**Uncharacterized protein (LDBPK_251470), Leishmania donovani**

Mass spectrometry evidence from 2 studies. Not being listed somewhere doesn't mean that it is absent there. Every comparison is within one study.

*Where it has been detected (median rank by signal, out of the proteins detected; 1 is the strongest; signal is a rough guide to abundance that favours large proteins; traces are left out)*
• axenic amastigotes; #1200 of 2500 (1 study)
• cultured cells; #1900 of 5800 (2 studies, 1400 to 2500)

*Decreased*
• 48 h putrescine starvation vs putrescine-supplemented 0 h, in Leishmania donovani ornithine decarboxylase deletion (del-odc) promastigotes: 1.4× (n=3)